## NT5C2 5'-nucleotidase, cytosolic II, Chlorocebus sabaeus [A0A0D9QZA2]

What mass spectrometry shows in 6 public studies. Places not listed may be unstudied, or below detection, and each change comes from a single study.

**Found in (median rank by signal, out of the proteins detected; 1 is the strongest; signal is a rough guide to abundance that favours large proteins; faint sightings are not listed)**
COS-7 cells  #620 of 7900 (1 study)
Vero E6 cells (Chlorocebus sabaeus with Severe acute respiratory syndrome coronavirus 2)  #440 of 1600 (5 studies, 300 to 2200)
Vero E6 cells  #1800 of 5100 (2 studies, 1400 to 2200)